**SLC9A3 (Sodium/hydrogen exchanger) in Sus scrofa**

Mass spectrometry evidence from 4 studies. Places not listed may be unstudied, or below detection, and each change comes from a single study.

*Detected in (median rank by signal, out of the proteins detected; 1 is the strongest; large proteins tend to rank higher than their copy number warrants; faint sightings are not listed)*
• cecum — #1200 of 3500 (1 study)
• proximal colon — #1500 of 3500 (1 study)
• kidney — #2200 of 3300 (1 study)

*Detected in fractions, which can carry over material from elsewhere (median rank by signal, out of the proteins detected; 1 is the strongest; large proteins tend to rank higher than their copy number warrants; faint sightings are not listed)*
• gastric parietal cells, tubulovesicles — #380 of 2400 (1 study)
• seminal plasma, extracellular vesicles — #440 of 1800 (1 study)